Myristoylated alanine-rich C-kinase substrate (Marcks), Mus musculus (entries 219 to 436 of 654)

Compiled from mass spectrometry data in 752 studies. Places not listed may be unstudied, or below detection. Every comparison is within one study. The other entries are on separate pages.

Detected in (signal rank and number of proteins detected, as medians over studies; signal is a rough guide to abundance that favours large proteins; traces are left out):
• submandibular gland; #1400 of 3900 (1 study)
• BMA3.1A7 cells; #1700 of 5500 (1 study)
• left ventricle; #1600 of 4900 (4 studies, 1100 to 1900)
• full-grown oocytes; #1300 of 3400 (1 study)
• brown adipose tissue; #1600 of 4700 (8 studies, middle half 1300 to 1800)
• soleus muscle; #1500 of 4200 (7 studies, 490 to 2700)
• heart infarct border zone; #1300 of 2900 (1 study)
• skeletal muscle; #1400 of 3700 (11 studies, middle half 960 to 2000)
• Hepa 1-6 cells; #1800 of 6100 (2 studies, 1500 to 2200)
• dorsal root ganglion macrophages; #1000 of 1900 (1 study)
• kidney (Mus musculus with Mouse kidney parvovirus); #1100 of 2100 (1 study)
• liver; #1700 of 5200 (57 studies, middle half 1200 to 2300)
• flexor digitorum brevis muscle; #990 of 1700 (1 study)
• left atrium; #1800 of 5500 (1 study)
• CD8+ T cells; #2100 of 7400 (6 studies, 560 to 5300)
• blood myeloid cells; #1900 of 6000 (1 study)
• extensor digitorum longus muscle; #1500 of 3400 (2 studies, 1100 to 1900)
• prostate; #1400 of 3100 (2 studies, 1200 to 1600)
• preMegE bone marrow progenitors; #1700 of 4200 (1 study)
• pulmonary artery smooth muscle cells; #1300 of 2200 (1 study)
• CT26 cells; #1200 of 2100 (1 study)
• jejunum; #2000 of 5400 (3 studies, 1400 to 3500)
• cerebral microvessels; #1300 of 2300 (1 study)
• osteoclasts; #1600 of 3400 (1 study)
• J774A.1 cells; #2100 of 5900 (1 study)
• rectus femoris muscle; #1400 of 2700 (1 study)
• pluripotent stem cells; #2300 of 7000 (1 study)
• Pfa1 embryonic fibroblasts; #1500 of 2800 (1 study)
• right atrium; #2100 of 5500 (1 study)
• naive CD4+ T cells; #1600 of 3100 (1 study)
• muscle satellite cells; #1500 of 2700 (1 study)
• hepatoma cells; #2700 of 8600 (1 study)
• kidney glomerulus; #2800 of 8800 (1 study)
• cortical astrocytes; #1800 of 3900 (2 studies, 130 to 3600)
• tibialis anterior muscle; #1500 of 2500 (2 studies, 1300 to 1700)
• forearm bone; #2400 of 6400 (1 study)
• T cells; #2500 of 6800 (2 studies, 1100 to 3800)
• embryonic stem cells; #2200 of 4900 (21 studies, middle half 1300 to 2700)
• pelvis; #2400 of 6100 (1 study)
• Y1 cells; #1800 of 3400 (1 study)
• oocytes; #1700 of 2900 (2 studies, 860 to 2500)
• lymph node T cells; #2600 of 7000 (1 study)
• colon (Mus musculus with Citrobacter rodentium); #2200 of 4700 (1 study)
• gastrocnemius muscle; #2200 of 4700 (2 studies, 1100 to 3300)
• paw skin; #2600 of 6900 (2 studies, 420 to 4900)
• cardiomyocytes; #2400 of 5800 (2 studies, 2100 to 2700)
• Th2 cells; #2800 of 7200 (2 studies, 1500 to 4000)
• round spermatids; #2500 of 5200 (1 study)
• IMG microglial cells; #3000 of 7700 (2 studies)
• thoracic aorta; #3100 of 7900 (1 study)
• quadriceps muscle; #1900 of 3100 (3 studies, 1300 to 3100)
• gastric epithelial cells; #2300 of 4400 (1 study)
• mIMCD-3 cells; #2600 of 5100 (2 studies, 1800 to 3400)
• gastruloids; #2600 of 5000 (1 study)
• cytotoxic T cells; #2900 of 6300 (2 studies, 2900 to 3000)
• peritoneal mast cells; #2600 of 4700 (1 study)
• kidney tubules; #3000 of 6100 (2 studies, 2900 to 3100)
• preCFU-E bone marrow progenitors; #2600 of 4400 (1 study)
• LM3 cells; #3000 of 5800 (1 study)
• bone marrow neutrophils; #2400 of 3400 (1 study)
• NCU10K cells; #2400 of 3600 (1 study)
• T-cell blasts; #2600 of 4100 (1 study)
• lung fibroblasts; #3500 of 7100 (1 study)
• CD4+ T cells; #3500 of 7100 (5 studies, 2500 to 3900)
• alveolar type 2 cells; #2600 of 3700 (1 study)
• bone marrow inflammatory monocytes; #3500 of 6700 (1 study)
• activated splenocytes; #3200 of 5000 (1 study)
• CGR8 cells; #3500 of 6000 (1 study)
• immortalized macrophages; #3200 of 4900 (1 study)
• γδT17 cells; #3900 of 6100 (1 study)
• NSC-34 cells; #4400 of 6300 (1 study)

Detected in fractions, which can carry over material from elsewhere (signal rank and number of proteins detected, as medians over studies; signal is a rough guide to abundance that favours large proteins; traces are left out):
• cortical neuron neurites, neurites; #7 of 4500 (1 study)
• cortical neuron soma, soma; #21 of 5800 (1 study)
• TKE2 cells, extracellular vesicles; #13 of 1200 (1 study)
• pancreas, soluble fraction; #64 of 4000 (1 study)
• dental epithelium, nucleus; #50 of 2000 (1 study)
• inferior colliculus, synaptosome-enriched P2 fraction; #86 of 4700 (1 study)
• brain, synaptic vesicles; #71 of 3100 (1 study)
• astrocytes, culture medium; #140 of 3400 (1 study)
• retina outer nuclear layer, outer nuclear layer; #150 of 3200 (1 study)
• sciatic nerve, myelin; #94 of 1000 (1 study)
• frontal cortex, synaptosomes; #160 of 3000 (1 study)
• mouse embryonic fibroblasts, extracellular vesicles; #65 of 380 (1 study)
• MC3T3-E1 cells, matrix vesicles; #150 of 1600 (1 study)
• gonadal white adipocytes, culture medium; #320 of 6900 (1 study)
• small intestinal epithelial cells, cytosol; #300 of 4900 (1 study)
• brain endothelial cells, extracellular vesicles; #310 of 4900 (1 study)
• cortical cultures, culture medium; #220 of 2500 (1 study)
• B16-F10 cells, extracellular vesicles; #180 of 1500 (1 study)
• striatum, crude synaptosomes; #140 of 830 (1 study)
• cerebellum, synaptic membranes; #260 of 3000 (1 study)
• cortical cultures, culture medium (Mus musculus with Human alphaherpesvirus 1); #250 of 2600 (1 study)
• 3T3-J2 fibroblasts, culture medium; #160 of 1100 (1 study)
• blood serum, LDL; #100 of 400 (1 study)
• blood serum, chylomicrons; #89 of 320 (1 study)
• lung, insoluble fraction; #230 of 2000 (1 study)
• HCA1 hepatocellular carcinoma cells, extracellular vesicles; #120 of 560 (1 study)
• cerebral cortex, cytosol; #480 of 8200 (1 study)
• GT1-7 cells, light organelle pellet; #320 of 3500 (1 study)
• splenic dendritic cells, plasma membrane; #200 of 1400 (1 study)
• K7M2 cells, extracellular vesicles; #150 of 700 (1 study)
• hippocampus, synaptosomes; #380 of 4800 (5 studies, 290 to 790)
• striatum, synaptosomes; #370 of 4300 (2 studies, 140 to 600)
• brain, synaptosomes; #250 of 1800 (1 study)
• brain, extracellular vesicles; #270 of 2100 (3 studies, 120 to 270)
• cerebral cortex, synaptosomes; #470 of 6400 (2 studies, 350 to 590)
• hippocampus, cytosol; #520 of 7800 (1 study)
• MC3T3-E1 osteoblasts, extracellular vesicles; #160 of 650 (1 study)
• cancer-associated fibroblasts, culture medium; #360 of 3400 (1 study)
• MC38 cells, culture medium; #260 of 1800 (1 study)
• spinal cord, insoluble fraction; #410 of 3800 (1 study)
• embryonic fibroblasts, membranes; #420 of 3700 (1 study)
• hippocampus, autophagic vesicles; #290 of 1800 (1 study)
• B16-F1R2 cells, extracellular vesicles; #280 of 1500 (1 study)
• small intestinal epithelial cells, membranes; #570 of 6400 (1 study)
• lung, soluble fraction; #310 of 1900 (1 study)
• blood serum, VLDL; #240 of 960 (1 study)
• Melan-a cells, culture medium; #230 of 850 (1 study)
• cortical neurons, axons; #270 of 1100 (1 study)
• dental epithelium, cytoplasm; #220 of 790 (1 study)
• blood plasma, extracellular vesicles; #310 of 1500 (1 study)
• lung, nuclear extract; #720 of 7400 (1 study)
• brain, myelin; #340 of 1600 (1 study)
• neocortex, polysomes; #370 of 2000 (1 study)
• hepatic stellate cells, membranes; #550 of 3900 (1 study)
• embryonic fibroblasts, cytoplasm; #410 of 2000 (1 study)
• synaptosomes; #530 of 3000 (1 study)
• striatum, synaptic membranes; #500 of 2700 (2 studies, 400 to 610)
• cerebral cortex, synaptoneurosomes; #720 of 5500 (2 studies, 260 to 1200)
• splenic dendritic cells, intracellular compartment; #380 of 1500 (1 study)
• SCLC cells, extracellular vesicles; #480 of 2300 (1 study)
• striatum synaptosomes, synaptosomes; #530 of 2500 (1 study)
• 9091 pancreatic cancer cells, culture medium; #550 of 2700 (1 study)
• hippocampus, P2 membrane fraction; #560 of 2900 (1 study)
• brain, mitochondria; #520 of 2400 (3 studies, 200 to 700)
• B16-F1 cells, extracellular vesicles; #410 of 1500 (1 study)
• 8661 pancreatic cancer cells, culture medium; #560 of 2600 (1 study)
• GT1-7 cells, mitochondria; #660 of 3400 (1 study)
• dermal microvascular endothelial cells, extracellular vesicles; #650 of 3300 (1 study)
• C2C12 cells, cytoplasm; #970 of 6900 (1 study)
• prefrontal cortex, synaptic membranes; #660 of 3100 (1 study)
• brain, membranes; #730 of 3700 (4 studies, 280 to 970)
• MH-S cells, extracellular vesicles; #800 of 4300 (1 study)
• retina photoreceptor segments, photoreceptor segments; #680 of 3000 (1 study)
• hepatic stellate cells, cytosol; #690 of 3100 (1 study)
• hippocampus, FACS-sorted mossy fiber synaptosomes; #640 of 2400 (1 study)
• heart, mitochondria; #740 of 3000 (1 study)
• lung, extracellular vesicles; #700 of 2600 (1 study)
• neocortex, 80S ribosomes; #640 of 2200 (1 study)
• hippocampus, synaptic membranes; #750 of 2900 (1 study)
• primary myoblasts, cytoplasm; #870 of 3800 (1 study)
• brain microvessels, microvascular fragments; #1400 of 9100 (1 study)
• heart left ventricle, soluble fraction; #1200 of 5500 (1 study)
• brain and spinal cord, myelin; #1100 of 4400 (1 study)
• brain, synaptoneurosomes; #1100 of 4300 (1 study)
• bone marrow, cytoplasm; #1900 of 7300 (1 study)
• bone marrow, membranes; #2300 of 8500 (1 study)

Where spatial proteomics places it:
• plasma membrane; cortical neurons, primary neurons
• actin cytoskeleton; E14TG2a cells

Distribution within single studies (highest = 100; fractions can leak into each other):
• mesangial cells 100, glomerular endothelial cells 28, podocytes 12
• cerebellum 100, spleen 69, telencephalon 47, lung 29, down to heart 14
• thymus 100, spleen 87, lung 37
• blastocyst 100, late 2-cell embryo 38, late 1-cell embryo 35, 8-cell embryo 33, down to morula 22
• tendon 100, muscle-tendon junction 37, skeletal muscle 24
• microglia 100, cultured microglia 90, BV-2 cells 17
• brain 100, kidney 15, liver 11
• brain 100, lung 49, subcutaneous white adipose tissue 45, gonadal adipose tissue 30, down to bone marrow 8
• sciatic nerve 100, dorsal root ganglion 64, paw skin 51, dorsal spinal cord 35
• fractions of 4T1 cells: small extracellular vesicles 100, large extracellular vesicles 40, 2800 g pellet 30, motile vesicles 18, down to blebbisomes 12

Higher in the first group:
• trametinib plus nintedanib (3 days) vs untreated — secreted proteins in concentrated culture supernatant of mouse 9091 pancreatic cancer cells — 1.7x (n=3)
• trametinib plus nintedanib (7 days) vs untreated — secreted proteins in concentrated culture supernatant of mouse 9091 pancreatic cancer cells — 2.6x (n=3)
• Myc knockout vs control — splenic follicular B cells from mice, sorted and activated in culture with anti-IgM and IL-4 for 24 h — 1.6x (n=3)
• obese vs lean mice, ultracentrifugation-isolated AdEVs — adipocyte-derived extracellular vesicles from epididymal white adipose tissue of male C57BL/6J mice, isolated by ultracentrifugation — 2.3x (n=4)
• high-fat diet vs normal chow diet — aorta arch of adult male Ldlr-/- mice — 2.5x (n=5)
• LPS + IL-4 stimulation vs naive — primary B cells from mouse lymph nodes, activated in culture — 6x (n=3)
• rapamycin vs no rapamycin, both with anti-IgM + anti-CD40 + IL-4 — primary B cells from mouse lymph nodes, activated in culture — 2x (n=3)
• activated vs naive — primary B cells from mouse lymph nodes — 35x (n=3)
• LPS and IL-4 (24 h) vs naive — CD19+ B cells sorted from lymph nodes of adult C57BL/6 mice — 7.7x (n=3)
• anti-CD40 (40 h) vs naive — B cells purified from lymph nodes of adult C57BL/6 mice — 16x (n=3)
• anti-CD40 + IL-4 (40 h) vs naive — B cells purified from lymph nodes of adult C57BL/6 mice — 11x (n=3)
• anti-IgM (40 h) vs naive — B cells purified from lymph nodes of adult C57BL/6 mice — 17x (n=3)
• anti-IgM + anti-CD40 (40 h) vs naive — B cells purified from lymph nodes of adult C57BL/6 mice — 14x (n=3); this study has 2 more such comparisons
• blastocyst vs full-grown oocyte — blastocysts from C57BL/6J female x PWK/PhJ male mice, cultured in vitro from 8-cell embryos vs full-grown oocytes of C57BL/6J female mice — 3.8x (n=2)
• Compound 27 Elovl1 inhibitor (5 days) vs vehicle — cytoplasmic fraction of bone marrow cells from INR leukemic mice co-cultured with bone marrow endothelial cells — 3.2x (n=3)
• Compound 27 Elovl1 inhibitor (7 days) vs vehicle — membrane fraction of bone marrow cells from INR leukemic mice co-cultured with bone marrow endothelial cells — 5.8x (n=3)
• LPS (10 ng/ml, 24 h) vs untreated — bone marrow-derived macrophages differentiated in vitro with M-CSF from C57BL/6J mice — 1.6x (n=4)
• high-fat diet vs normal chow diet — interscapular brown adipose tissue of mice — 1.5x (n=4)
• Emc3 knockout vs floxed control — brown adipose tissue of mice — 4.1x (n=3)
• Zbed6 knockout vs wild type — C2C12 mouse myoblast cells — 2.2x
• FOXK1 overexpression vs empty vector, non-stimulated — primary CD4+ T cells from mice transduced with a Foxk1 vector vs primary CD4+ T cells from mice transduced with an empty vector — 2.2x (n=4)
• FOXK1 overexpression vs empty vector, both activated with CD3/CD28 for 24 h — primary CD4+ T cells from mice transduced with a Foxk1 vector vs primary CD4+ T cells from mice transduced with an empty vector — 1.8x (n=4)
• FOXK1 overexpression vs empty vector, both activated with CD3/CD28 for 48 h — primary CD4+ T cells from mice transduced with a Foxk1 vector vs primary CD4+ T cells from mice transduced with an empty vector — 2.1x (n=4)
• CD3/CD28 activation for 24 h vs non-stimulated, empty vector — primary CD4+ T cells from mice transduced with an empty vector — 4.2x (n=4)
• CD3/CD28 activation for 48 h vs non-stimulated, empty vector — primary CD4+ T cells from mice transduced with an empty vector — 4.8x (n=4)
• Dot1l knockout vs wild type — mouse CD8 T cells activated and expanded in culture for 8 days — 6.2x (n=4)
• SGC-0946 vs DMSO — mouse CD8 T cells activated and expanded in culture for 8 days — 5.9x (n=4)
• neonatal vs normal-hearing adult — cochleae of male BALB/c mice vs cochleae of adult male BALB/c mice — 6.2x (n=3)
• DSS-induced colitis vs healthy control — colon of adult C57BL/6 mice — 1.6x (n=2)
• EGF + bFGF vs bFGF alone (10-day culture) — astrocytes cultured from postnatal cerebral cortex of C57BL/6J mice — 1.9x (n=4)
• glutamate (240 min) vs untreated — cultured primary cortical neurons from mouse embryos (DIV7) — 1.7x (n=3)
• CYLD-deficient vs wild-type, day 3 of reprogramming — mouse embryonic fibroblasts and early iPSC colonies during reprogramming with Yamanaka factors — 2.4x (n=3)
• CYLD-deficient vs wild-type, day 4 of reprogramming — mouse embryonic fibroblasts and early iPSC colonies during reprogramming with Yamanaka factors — 1.6x (n=3)
• 24 h of epiblast-like cell induction vs untreated — mouse embryonic stem cells (E14TG2a) differentiated towards epiblast-like cells — 2x (n=4)
• 48 h of epiblast-like cell induction vs untreated — mouse embryonic stem cells (E14TG2a) differentiated towards epiblast-like cells — 2.4x (n=4)
• 72 h of epiblast-like cell induction vs untreated — mouse embryonic stem cells (E14TG2a) differentiated towards epiblast-like cells — 3.9x (n=4)
• serum/LIF steady state vs 2iL ground state — mouse E14Tg2a embryonic stem cells — 2.4x (n=3)
• PD0325901 only (CHIR99021 withdrawn) for 3 days vs 2iL — mouse E14Tg2a embryonic stem cells — 1.7x (n=3)
• mTOR inhibitor (48 h) vs untreated — mouse E14 embryonic stem cells — 1.7x (n=3)
• epiblast-like cells (48 h differentiation) vs naive embryonic stem cells, both wild type — epiblast-like cells differentiated for 48 h from mouse J1 embryonic stem cells vs naive mouse J1 embryonic stem cells cultured in 2i/LIF — 1.9x (n=3)
• 8 weeks high-fat diet vs 8 weeks regular chow — epididymal visceral white adipose tissue of mice — 1.8x (n=5)
• 4 weeks high-fat diet then 4 weeks chow vs 8 weeks regular chow — epididymal visceral white adipose tissue of mice — 1.7x (n=5)
• RDEB vs wild type, 3-4 weeks old — forepaws of mice — 4.9x (n=3)
• 48 h vs 0 h — mouse embryonic stem cell-derived gastruloids — 2x (n=3)
• 72 h vs 0 h — mouse embryonic stem cell-derived gastruloids — 3.5x (n=3)
• 96 h vs 0 h — mouse embryonic stem cell-derived gastruloids — 2.2x (n=3)
• 120 h vs 0 h — mouse embryonic stem cell-derived gastruloids — 2.3x (n=3)
• AAV wild-type Rbm20 vs PBS, in wild-type mice — hearts of mice — 1.4x (n=4)
• LPS (24 h) vs untreated, in wild type cells — immortalized adult-derived mouse microglial (IMG) cells — 5.2x (n=3)